**Pyruvate kinase (pykA), Bordetella pertussis**

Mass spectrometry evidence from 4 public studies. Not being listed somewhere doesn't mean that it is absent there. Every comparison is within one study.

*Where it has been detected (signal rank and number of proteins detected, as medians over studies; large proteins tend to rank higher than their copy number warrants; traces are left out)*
- cultured cells	rank 260 of 1500 (4 studies, 220 to 330)

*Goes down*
- Bordetella pertussis Tohama I cultured in Steiner-Scholte medium; iron-depleted vs iron-replete medium, wild type: 1.7x (n=4)
- Bordetella pertussis Tohama I cultured in Steiner-Scholte medium; iron-depleted vs iron-replete medium, hfq mutant: 1.7x (n=4)